# vps16, Probable vacuolar protein sorting-associated protein 16 homolog in Schizosaccharomyces pombe [Q9UT38]

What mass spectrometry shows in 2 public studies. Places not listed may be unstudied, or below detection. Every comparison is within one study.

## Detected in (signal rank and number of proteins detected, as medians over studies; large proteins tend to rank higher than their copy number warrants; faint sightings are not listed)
cultured cells: #2000 of 3600 (1 study)

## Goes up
phosphate-free medium for 8 h vs before starvation, in Schizosaccharomyces pombe whole-cell lysates: 1.5×
phosphate-free medium for 12 h vs before starvation, in Schizosaccharomyces pombe whole-cell lysates: 1.7×
phosphate-free medium for 24 h vs before starvation, in Schizosaccharomyces pombe whole-cell lysates: 2×